== Proteome of human THP-1 monocytic cells lacking CNPY3 with wild-type CNPY3 added back (1 to 357 of 6437) ==

THP-1 is a human monocytic leukaemia cell line widely used as a model of monocytes and macrophages. CNPY3 is an endoplasmic reticulum co-chaperone that works with the chaperone Grp94 to fold Toll-like receptors and move them to the cell surface. Recessive CNPY3 variants cause a developmental and epileptic encephalopathy. In this sample, THP-1 cells with CNPY3 knocked out were given back wild-type CNPY3 by lentiviral transduction and puromycin selection, and whole-cell lysate was analysed by label-free DIA mass spectrometry.

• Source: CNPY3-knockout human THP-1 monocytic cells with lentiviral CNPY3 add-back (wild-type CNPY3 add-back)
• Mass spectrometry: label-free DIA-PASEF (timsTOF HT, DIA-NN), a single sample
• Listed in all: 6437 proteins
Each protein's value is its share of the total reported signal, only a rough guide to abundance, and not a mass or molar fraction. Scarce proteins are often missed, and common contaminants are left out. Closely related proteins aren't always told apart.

symbol,accession,protein_name,amount (%)
H4C1,P62805,Histone H4,0.88
H2BC12/H2BC12L/H2BC5/…,O60814,Histone H2B type 1-K,0.87
ACTB,P60709,"Actin, cytoplasmic 1",0.8
H3-7,Q5TEC6,Histone H3-7,0.68
H1-4/H1-3/H1-2,P10412,Histone H1.4,0.64
HSP90AB1,P08238,Heat shock protein HSP 90-beta,0.6
EEF1A1/EEF1A2,P68104,Elongation factor 1-alpha 1,0.58
HNRNPA2B1,P22626,Heterogeneous nuclear ribonucleoproteins A2/B1,0.54
CAP1,Q01518,Adenylyl cyclase-associated protein 1,0.5
TUBA4A/TUBA1C,P68366,Tubulin alpha-4A chain,0.49
TUBA1C,Q9BQE3,Tubulin alpha-1C chain,0.47
H2AC21,Q8IUE6,Histone H2A type 2-B,0.45
CLIC1,O00299,Chloride intracellular channel protein 1,0.44
HSPA8,P11142,Heat shock cognate 71 kDa protein,0.41
TUBB,P07437,Tubulin beta chain,0.41
RPS27A,P62979,Ubiquitin-ribosomal protein eS31 fusion protein,0.4
ATP5F1A,P25705,"ATP synthase F(1) complex subunit alpha, mitochondrial",0.39
LDHA,P00338,L-lactate dehydrogenase A chain,0.38
H1-5,P16401,Histone H1.5,0.36
HSPE1,P61604,"10 kDa heat shock protein, mitochondrial",0.35
LCP1,P13796,Plastin-2,0.34
HSP90B1,P14625,Endoplasmin,0.34
LDHB,P07195,L-lactate dehydrogenase B chain,0.34
ENO1,P06733,Alpha-enolase,0.33
PFN1,P07737,Profilin-1,0.33
PPIA,P62937,Peptidyl-prolyl cis-trans isomerase A,0.33
LGALS1,P09382,Galectin-1,0.32
PGAM1,P18669,Phosphoglycerate mutase 1,0.31
HNRNPU,Q00839,Heterogeneous nuclear ribonucleoprotein U,0.31
P4HB,P07237,Protein disulfide-isomerase,0.31
HSPA5,P11021,Endoplasmic reticulum chaperone BiP,0.3
HNRNPC,P07910,Heterogeneous nuclear ribonucleoproteins C1/C2,0.29
RAN,P62826,GTP-binding nuclear protein Ran,0.29
PKM,P14618,Pyruvate kinase PKM,0.28
TAGLN2,P37802,Transgelin-2,0.28
PPIB,P23284,Peptidyl-prolyl cis-trans isomerase B,0.28
PGK1,P00558,Phosphoglycerate kinase 1,0.28
DDX39A/DDX39B,O00148,ATP-dependent RNA helicase DDX39A,0.27
H2BC26,Q8N257,Histone H2B type 3-B,0.26
PDIA3,P30101,Protein disulfide-isomerase A3,0.26
MDH1,P40925,"Malate dehydrogenase, cytoplasmic",0.26
RPL27A,P46776,Large ribosomal subunit protein uL15,0.26
RPS25,P62851,Small ribosomal subunit protein eS25,0.25
EEF2,P13639,Elongation factor 2,0.25
ATP5F1B,P06576,"ATP synthase F(1) complex subunit beta, mitochondrial",0.25
HSPB1,P04792,Heat shock protein beta-1,0.25
HSP90AA1,P07900,Heat shock protein HSP 90-alpha,0.25
HNRNPM,P52272,Heterogeneous nuclear ribonucleoprotein M,0.25
HSPA9,P38646,"Stress-70 protein, mitochondrial",0.24
RPL23A,P62750,Large ribosomal subunit protein uL23,0.24
CFL1,P23528,Cofilin-1,0.24
PCBP2,Q15366,Poly(rC)-binding protein 2,0.24
RPL6,Q02878,Large ribosomal subunit protein eL6,0.23
ARHGDIB,P52566,Rho GDP-dissociation inhibitor 2,0.22
TPI1,P60174,Triosephosphate isomerase,0.22
GAPDH,P04406,Glyceraldehyde-3-phosphate dehydrogenase,0.22
MDH2,P40926,"Malate dehydrogenase, mitochondrial",0.22
NCL,P19338,Nucleolin,0.22
PHB1,P35232,Prohibitin 1,0.22
CALR,P27797,Calreticulin,0.22
CCT8,P50990,T-complex protein 1 subunit theta,0.22
ATP5MG,O75964,"ATP synthase F(0) complex subunit g, mitochondrial",0.22
SOD1,P00441,Superoxide dismutase [Cu-Zn],0.22
CES1,P23141,Liver carboxylesterase 1,0.21
RPL26/RPL26L1,P61254,Large ribosomal subunit protein uL24,0.21
MIF,P14174,Macrophage migration inhibitory factor,0.21
RPS9,P46781,Small ribosomal subunit protein uS4,0.21
HNRNPA3,P51991,Heterogeneous nuclear ribonucleoprotein A3,0.21
RPSA,P08865,Small ribosomal subunit protein uS2,0.21
RPS16,P62249,Small ribosomal subunit protein uS9,0.2
HSPD1,P10809,"60 kDa heat shock protein, mitochondrial",0.2
PARK7,Q99497,Parkinson disease protein 7,0.2
RPS18,P62269,Small ribosomal subunit protein uS13,0.2
HNRNPH1,P31943,Heterogeneous nuclear ribonucleoprotein H,0.2
HNRNPD,Q14103,Heterogeneous nuclear ribonucleoprotein D0,0.2
TRIM28,Q13263,Transcription intermediary factor 1-beta,0.2
CS,O75390,"Citrate synthase, mitochondrial",0.2
PCBP1,Q15365,Poly(rC)-binding protein 1,0.19
RPL23,P62829,Large ribosomal subunit protein uL14,0.19
ANP32A,P39687,Acidic leucine-rich nuclear phosphoprotein 32 family member A,0.19
TPM1,P09493,Tropomyosin alpha-1 chain,0.19
RPS7,P62081,Small ribosomal subunit protein eS7,0.19
SRSF3,P84103,Serine/arginine-rich splicing factor 3,0.19
CAPZB,P47756,F-actin-capping protein subunit beta,0.18
PRDX6,P30041,Peroxiredoxin-6,0.18
RPS13,P62277,Small ribosomal subunit protein uS15,0.18
PRDX1,Q06830,Peroxiredoxin-1,0.18
ALDOA,P04075,Fructose-bisphosphate aldolase A,0.18
XRCC5,P13010,X-ray repair cross-complementing protein 5,0.18
ERP29,P30040,Endoplasmic reticulum resident protein 29,0.18
RPL18,Q07020,Large ribosomal subunit protein eL18,0.18
ARHGDIA,P52565,Rho GDP-dissociation inhibitor 1,0.18
FAU,P62861,Ubiquitin-like FUBI-ribosomal protein eS30 fusion protein,0.18
PHGDH,O43175,D-3-phosphoglycerate dehydrogenase,0.17
CANX,P27824,Calnexin,0.17
PA2G4,Q9UQ80,Proliferation-associated protein 2G4,0.17
LMNB1,P20700,Lamin-B1,0.17
SYNCRIP,O60506,Heterogeneous nuclear ribonucleoprotein Q,0.17
RPL13,P26373,Large ribosomal subunit protein eL13,0.17
NME1,P15531,Nucleoside diphosphate kinase A,0.17
S100A9,P06702,Protein S100-A9,0.17
RPLP2,P05387,Large ribosomal subunit protein P2,0.17
LAMP2,P13473,Lysosome-associated membrane glycoprotein 2,0.17
H2AC4/H2AC11/H2AC7/…,P04908,Histone H2A type 1-B/E,0.17
PARP1,P09874,Poly [ADP-ribose] polymerase 1,0.16
PRDX3,P30048,"Thioredoxin-dependent peroxide reductase, mitochondrial",0.16
HMGB2,P26583,High mobility group protein B2,0.16
GLO1,Q04760,Lactoylglutathione lyase,0.16
TKTL1,P51854,Transketolase-like protein 1,0.16
NPM1,P06748,Nucleophosmin,0.16
RPL4,P36578,Large ribosomal subunit protein uL4,0.15
SNRPGP15/SNRPG,A8MWD9,Putative small nuclear ribonucleoprotein G-like protein 15,0.15
ILF3,Q12906,Interleukin enhancer-binding factor 3,0.15
RPS14,P62263,Small ribosomal subunit protein uS11,0.15
RPL15,P61313,Large ribosomal subunit protein eL15,0.15
RPS5,P46782,Small ribosomal subunit protein uS7,0.15
NAP1L1,P55209,Nucleosome assembly protein 1-like 1,0.15
RPL14,P50914,Large ribosomal subunit protein eL14,0.15
EEF1G,P26641,Elongation factor 1-gamma,0.15
RPL31,P62899,Large ribosomal subunit protein eL31,0.15
TKT,P29401,Transketolase,0.15
ACTR2,P61160,Actin-related protein 2,0.15
HNRNPK,P61978,Heterogeneous nuclear ribonucleoprotein K,0.15
S100A11,P31949,Protein S100-A11,0.14
MATR3,P43243,Matrin-3,0.14
RPS6,P62753,Small ribosomal subunit protein eS6,0.14
ANXA4,P09525,Annexin A4,0.14
PDIA6,Q15084,Protein disulfide-isomerase A6,0.14
VDAC1,P21796,Non-selective voltage-gated ion channel VDAC1,0.14
CCT6A,P40227,T-complex protein 1 subunit zeta,0.14
SFPQ,P23246,"Splicing factor, proline- and glutamine-rich",0.14
XRCC6,P12956,X-ray repair cross-complementing protein 6,0.14
HMGB1,P09429,High mobility group protein B1,0.14
RPS21,P63220,Small ribosomal subunit protein eS21,0.14
STMN1,P16949,Stathmin,0.14
TUFM,P49411,"Elongation factor Tu, mitochondrial",0.14
PHB2,Q99623,Prohibitin-2,0.14
RPL12,P30050,Large ribosomal subunit protein uL11,0.14
ATP5PO,P48047,"ATP synthase peripheral stalk subunit OSCP, mitochondrial",0.13
RPS12,P25398,Small ribosomal subunit protein eS12,0.13
RPS23,P62266,Small ribosomal subunit protein uS12,0.13
SLC25A3,Q00325,Solute carrier family 25 member 3,0.13
SET,Q01105,Protein SET,0.13
RPL7,P18124,Large ribosomal subunit protein uL30,0.13
RPS28,P62857,Small ribosomal subunit protein eS28,0.13
RPL35,P42766,Large ribosomal subunit protein uL29,0.13
TXN,P10599,Thioredoxin,0.13
S100A8,P05109,Protein S100-A8,0.12
PPIH,O43447,Peptidyl-prolyl cis-trans isomerase H,0.12
HADHA,P40939,"Trifunctional enzyme subunit alpha, mitochondrial",0.12
GSTP1,P09211,Glutathione S-transferase P,0.12
S100A4,P26447,Protein S100-A4,0.12
SHMT2,P34897,"Serine hydroxymethyltransferase, mitochondrial",0.12
RPS3A,P61247,Small ribosomal subunit protein eS1,0.12
RPS15A,P62244,Small ribosomal subunit protein uS8,0.12
RAB11B,Q15907,Ras-related protein Rab-11B,0.12
RPL28,P46779,Large ribosomal subunit protein eL28,0.12
CAPZA1,P52907,F-actin-capping protein subunit alpha-1,0.12
AK2,P54819,"Adenylate kinase 2, mitochondrial",0.12
RACK1,P63244,Small ribosomal subunit protein RACK1,0.12
ATIC,P31939,Bifunctional purine biosynthesis protein ATIC,0.11
ITGB2,P05107,Integrin beta-2,0.11
RPS19,P39019,Small ribosomal subunit protein eS19,0.11
PPT1,P50897,Palmitoyl-protein thioesterase 1,0.11
GSTO1,P78417,Glutathione S-transferase omega-1,0.11
TBCA,O75347,Tubulin-specific chaperone A,0.11
APRT,P07741,Adenine phosphoribosyltransferase,0.11
RAC1,P63000,Ras-related C3 botulinum toxin substrate 1,0.11
RPS3,P23396,Small ribosomal subunit protein uS3,0.11
RBMX/RBMXL1,P38159,"RNA-binding motif protein, X chromosome",0.11
RPL8,P62917,Large ribosomal subunit protein uL2,0.11
RPL7A,P62424,Large ribosomal subunit protein eL8,0.11
ACTN4,O43707,Alpha-actinin-4,0.11
FLNA,P21333,Filamin-A,0.11
ECH1,Q13011,"Delta(3,5)-Delta(2,4)-dienoyl-CoA isomerase, mitochondrial",0.11
RPLP0,P05388,Large ribosomal subunit protein uL10,0.11
CCT3,P49368,T-complex protein 1 subunit gamma,0.11
RPL11,P62913,Large ribosomal subunit protein uL5,0.11
RPL34,P49207,Large ribosomal subunit protein eL34,0.11
COX4I1,P13073,"Cytochrome c oxidase subunit 4 isoform 1, mitochondrial",0.11
RPL10A,P62906,Large ribosomal subunit protein uL1,0.1
SNRPE,P62304,Small nuclear ribonucleoprotein E,0.1
RHOC/RHOA,P08134,Rho-related GTP-binding protein RhoC,0.1
STIP1,P31948,Stress-induced-phosphoprotein 1,0.1
BASP1,P80723,Brain acid soluble protein 1,0.1
RPL30,P62888,Large ribosomal subunit protein eL30,0.1
HNRNPDL,O14979,Heterogeneous nuclear ribonucleoprotein D-like,0.1
RPN1,P04843,Dolichyl-diphosphooligosaccharide--protein glycosyltransferase subunit 1,0.1
AHCY,P23526,Adenosylhomocysteinase,0.1
CCT7,Q99832,T-complex protein 1 subunit eta,0.1
RNH1,P13489,Ribonuclease inhibitor,0.1
SRSF1,Q07955,Serine/arginine-rich splicing factor 1,0.099
KPNB1,Q14974,Importin subunit beta-1,0.099
MSN,P26038,Moesin,0.099
RAB7A,P51149,Ras-related protein Rab-7a,0.099
OLA1,Q9NTK5,Obg-like ATPase 1,0.099
CORO1A,P31146,Coronin-1A,0.097
WDR1,O75083,WD repeat-containing protein 1,0.097
RPS2,P15880,Small ribosomal subunit protein uS5,0.097
MYH9,P35579,Myosin-9,0.096
PTMA,P06454,Prothymosin alpha,0.096
PTBP1,P26599,Polypyrimidine tract-binding protein 1,0.096
DDX5,P17844,Probable ATP-dependent RNA helicase DDX5,0.096
TCP1,P17987,T-complex protein 1 subunit alpha,0.094
TPM3,P06753,Tropomyosin alpha-3 chain,0.094
RPL21,P46778,Large ribosomal subunit protein eL21,0.094
DUT,P33316,"Deoxyuridine 5'-triphosphate nucleotidohydrolase, mitochondrial",0.094
PABPC4,Q13310,Polyadenylate-binding protein 4,0.094
FASN,P49327,Fatty acid synthase,0.094
VAT1,Q99536,Synaptic vesicle membrane protein VAT-1 homolog,0.093
PCNA,P12004,Proliferating cell nuclear antigen,0.093
RPS26,P62854,Small ribosomal subunit protein eS26,0.092
YWHAG,P61981,14-3-3 protein gamma,0.092
RPL17,P18621,Large ribosomal subunit protein uL22,0.092
BSG,P35613,Basigin,0.092
HNRNPL,P14866,Heterogeneous nuclear ribonucleoprotein L,0.091
RHOA,P61586,Transforming protein RhoA,0.091
HMGA1,P17096,High mobility group protein HMG-I/HMG-Y,0.091
PRDX5,P30044,"Peroxiredoxin-5, mitochondrial",0.09
ATP5MF,P56134,"ATP synthase F(0) complex subunit f, mitochondrial",0.09
TALDO1,P37837,Transaldolase,0.089
RPS8,P62241,Small ribosomal subunit protein eS8,0.089
UBE2I,P63279,SUMO-conjugating enzyme UBC9,0.089
RCC2,Q9P258,Protein RCC2,0.088
RPL5,P46777,Large ribosomal subunit protein uL18,0.088
RPL22,P35268,Large ribosomal subunit protein eL22,0.087
SRSF7,Q16629,Serine/arginine-rich splicing factor 7,0.086
VASP,P50552,Vasodilator-stimulated phosphoprotein,0.086
RPL13A,P40429,Large ribosomal subunit protein uL13,0.086
IDH2,P48735,"Isocitrate dehydrogenase [NADP], mitochondrial",0.086
VIM,P08670,Vimentin,0.085
YWHAZ,P63104,14-3-3 protein zeta/delta,0.085
RPS10,P46783,Small ribosomal subunit protein eS10,0.084
GPI,P06744,Glucose-6-phosphate isomerase,0.084
MTHFD1,P11586,"C-1-tetrahydrofolate synthase, cytoplasmic",0.084
NASP,P49321,Nuclear autoantigenic sperm protein,0.084
HP1BP3,Q5SSJ5,Heterochromatin protein 1-binding protein 3,0.084
RPS4X,P62701,"Small ribosomal subunit protein eS4, X isoform",0.084
ARPC4,P59998,Actin-related protein 2/3 complex subunit 4,0.083
ANP32B,Q92688,Acidic leucine-rich nuclear phosphoprotein 32 family member B,0.083
MCM5,P33992,DNA replication licensing factor MCM5,0.082
CES1P1,Q9UKY3,Putative inactive carboxylesterase 4,0.082
ARF1,P84077,ADP-ribosylation factor 1,0.082
ANP32E,Q9BTT0,Acidic leucine-rich nuclear phosphoprotein 32 family member E,0.082
VDAC2,P45880,Non-selective voltage-gated ion channel VDAC2,0.082
DDX21,Q9NR30,Nucleolar RNA helicase 2,0.081
ZMPSTE24,O75844,CAAX prenyl protease 1 homolog,0.081
PSME1,Q06323,Proteasome activator complex subunit 1,0.081
HNRNPAB,Q99729,Heterogeneous nuclear ribonucleoprotein A/B,0.081
DDOST,P39656,Dolichyl-diphosphooligosaccharide--protein glycosyltransferase 48 kDa subunit,0.08
CA2,P00918,Carbonic anhydrase 2,0.08
IMPDH2,P12268,Inosine-5'-monophosphate dehydrogenase 2,0.08
TPT1,P13693,Translationally-controlled tumor protein,0.08
RPL10,P27635,Large ribosomal subunit protein uL16,0.08
SUMO3,P55854,Small ubiquitin-related modifier 3,0.08
HNRNPA1,P09651,Heterogeneous nuclear ribonucleoprotein A1,0.08
MNDA,P41218,Myeloid cell nuclear differentiation antigen,0.08
MAGOH/MAGOHB,P61326,Protein mago nashi homolog,0.08
MCM2,P49736,DNA replication licensing factor MCM2,0.08
SSBP1,Q04837,"Single-stranded DNA-binding protein, mitochondrial",0.08
CAT,P04040,Catalase,0.079
MT-CO2,P00403,Cytochrome c oxidase subunit 2,0.079
SRSF6,Q13247,Serine/arginine-rich splicing factor 6,0.078
PGD,P52209,"6-phosphogluconate dehydrogenase, decarboxylating",0.078
RPS20,P60866,Small ribosomal subunit protein uS10,0.078
DHX9,Q08211,ATP-dependent RNA helicase A,0.078
LSM3,P62310,U6 snRNA-associated Sm-like protein LSm3,0.077
EIF5A,P63241,Eukaryotic translation initiation factor 5A-1,0.077
FBL,P22087,rRNA 2'-O-methyltransferase fibrillarin,0.077
MYL6,P60660,Myosin light polypeptide 6,0.077
RAP1B/RAP1A,P61224,Ras-related protein Rap-1b,0.077
EEF1B2,P24534,Elongation factor 1-beta,0.077
TMED10,P49755,Transmembrane emp24 domain-containing protein 10,0.076
RPL29,P47914,Large ribosomal subunit protein eL29,0.076
LRPPRC,P42704,"Leucine-rich PPR motif-containing protein, mitochondrial",0.076
RPL38,P63173,Large ribosomal subunit protein eL38,0.075
YWHAB,P31946,14-3-3 protein beta/alpha,0.075
SUB1,P53999,Activated RNA polymerase II transcriptional coactivator p15,0.075
ALDH2,P05091,"Aldehyde dehydrogenase, mitochondrial",0.075
SERBP1,Q8NC51,SERPINE1 mRNA-binding protein 1,0.074
SNRPD3,P62318,Small nuclear ribonucleoprotein Sm D3,0.074
ARPC5,O15511,Actin-related protein 2/3 complex subunit 5,0.073
HADHB,P55084,"Trifunctional enzyme subunit beta, mitochondrial",0.073
SSB,P05455,Lupus La protein,0.073
ARL8A/ARL8B,Q96BM9,ADP-ribosylation factor-like protein 8A,0.073
PTGES3,Q15185,Prostaglandin E synthase 3,0.072
COX7A2,P14406,"Cytochrome c oxidase subunit 7A2, mitochondrial",0.072
VCP,P55072,Transitional endoplasmic reticulum ATPase,0.072
PYCARD,Q9ULZ3,Apoptosis-associated speck-like protein containing a CARD,0.072
ACTA2/ACTG2/ACTC1,P62736,"Actin, aortic smooth muscle",0.072
DLD,P09622,"Dihydrolipoyl dehydrogenase, mitochondrial",0.071
PEBP1,P30086,Phosphatidylethanolamine-binding protein 1,0.071
HLA-C,P10321,"HLA class I histocompatibility antigen, C alpha chain",0.071
CBX3,Q13185,Chromobox protein homolog 3,0.071
NOP58,Q9Y2X3,Nucleolar protein 58,0.07
GNAI2,P04899,Guanine nucleotide-binding protein G(i) subunit alpha-2,0.07
RPS11,P62280,Small ribosomal subunit protein uS17,0.07
EIF4A3,P38919,Eukaryotic initiation factor 4A-III,0.07
RPL32,P62910,Large ribosomal subunit protein eL32,0.07
LMNA,P02545,Prelamin-A/C,0.069
YWHAE,P62258,14-3-3 protein epsilon,0.069
ELAVL1,Q15717,ELAV-like protein 1,0.069
TUBB6,Q9BUF5,Tubulin beta-6 chain,0.069
RPL36,Q9Y3U8,Large ribosomal subunit protein eL36,0.069
COTL1,Q14019,Coactosin-like protein,0.069
RPL24,P83731,Large ribosomal subunit protein eL24,0.069
RPL27,P61353,Large ribosomal subunit protein eL27,0.068
RUVBL1,Q9Y265,RuvB-like 1,0.068
SF3B1,O75533,Splicing factor 3B subunit 1,0.068
CPSF2,Q9P2I0,Cleavage and polyadenylation specificity factor subunit 2,0.068
ARPC2,O15144,Actin-related protein 2/3 complex subunit 2,0.068
KHSRP,Q92945,Far upstream element-binding protein 2,0.068
HNRNPA0,Q13151,Heterogeneous nuclear ribonucleoprotein A0,0.067
UBE2N,P61088,Ubiquitin-conjugating enzyme E2 N,0.067
ACTN1,P12814,Alpha-actinin-1,0.067
NONO,Q15233,Non-POU domain-containing octamer-binding protein,0.066
GANAB,Q14697,Neutral alpha-glucosidase AB,0.066
ATP5PD,O75947,"ATP synthase peripheral stalk subunit d, mitochondrial",0.066
COX5B,P10606,"Cytochrome c oxidase subunit 5B, mitochondrial",0.065
SCP2,P22307,Sterol carrier protein 2,0.065
HSD17B12,Q53GQ0,Very-long-chain 3-oxoacyl-CoA reductase,0.065
EEF1D,P29692,Elongation factor 1-delta,0.065
COX6C,P09669,Cytochrome c oxidase subunit 6C,0.065
GLUD1,P00367,"Glutamate dehydrogenase 1, mitochondrial",0.064
SRM,P19623,Spermidine synthase,0.064
CTPS1,P17812,CTP synthase 1,0.064
CNPY2,Q9Y2B0,Protein canopy homolog 2,0.064
PAFAH1B3,Q15102,Platelet-activating factor acetylhydrolase IB subunit alpha1,0.063
TMSB4X,P62328,Thymosin beta-4,0.063
FUS,P35637,RNA-binding protein FUS,0.063
ACTR3,P61158,Actin-related protein 3,0.063
TMSB10,P63313,Thymosin beta-10,0.063
RAC2/RAC3/RAC1,P15153,Ras-related C3 botulinum toxin substrate 2,0.063
TXNDC12,O95881,Thioredoxin domain-containing protein 12,0.063
CCT5,P48643,T-complex protein 1 subunit epsilon,0.063
HNRNPR,O43390,Heterogeneous nuclear ribonucleoprotein R,0.062
SLIRP,Q9GZT3,"SRA stem-loop-interacting RNA-binding protein, mitochondrial",0.062
PSMA1,P25786,Proteasome subunit alpha type-1,0.062
CCT4,P50991,T-complex protein 1 subunit delta,0.062
MCM3,P25205,DNA replication licensing factor MCM3,0.062
SRP9,P49458,Signal recognition particle 9 kDa protein,0.062
NUDC,Q9Y266,Nuclear migration protein nudC,0.062
RPL9,P32969,Large ribosomal subunit protein uL6,0.062
ARPC1B,O15143,Actin-related protein 2/3 complex subunit 1B,0.062
UBE2V2,Q15819,Ubiquitin-conjugating enzyme E2 variant 2,0.062
CCT2,P78371,T-complex protein 1 subunit beta,0.062
CUTA,O60888,Protein CutA,0.061
PSMC1,P62191,26S proteasome regulatory subunit 4,0.061
GNA13,Q14344,Guanine nucleotide-binding protein subunit alpha-13,0.061
NDUFAB1,O14561,"Acyl carrier protein, mitochondrial",0.061
CDC37,Q16543,Hsp90 co-chaperone Cdc37,0.061
PDLIM1,O00151,PDZ and LIM domain protein 1,0.061
DDX3X/DDX3Y,O00571,ATP-dependent RNA helicase DDX3X,0.061
G3BP1,Q13283,Ras GTPase-activating protein-binding protein 1,0.061
ALYREF,Q86V81,THO complex subunit 4,0.061
NUCB2,P80303,Nucleobindin-2,0.06
ACLY,P53396,ATP-citrate synthase,0.06

The most abundant proteins are what a proliferating cell lysate usually shows: core histones, actin, tubulins, translation elongation factors, hnRNPs and glycolytic enzymes such as enolase, LDHA and PGK1. The haematopoietic actin-bundling protein plastin-2 (LCP1) ranks high, which fits a leukocyte line. The ER chaperones endoplasmin (Grp94, the partner of CNPY3), BiP and protein disulfide-isomerase also rank high.